**Rattus norvegicus Cdc42ep3 (CDC42 effector protein (Rho GTPase binding) 3 (Predicted), isoform CRA_a)**

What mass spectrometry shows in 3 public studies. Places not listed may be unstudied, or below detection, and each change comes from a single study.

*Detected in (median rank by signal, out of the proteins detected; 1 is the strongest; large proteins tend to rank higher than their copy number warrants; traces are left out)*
- cardiomyocytes | rank 2400 of 4000 (1 study)

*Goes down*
- 3D spheroid culture vs 2D monolayer culture [primary cells from DMBA-induced mammary tumours of female Wistar rats, expanded in culture]: quantified only in 2D monolayer (n=5)

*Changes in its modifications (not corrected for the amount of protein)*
- S100 phosphorylation (Q0VGK8): hyperosmotic stress vs untreated [differentiated rat L6 myotubes]: 1.6-fold higher (n=3)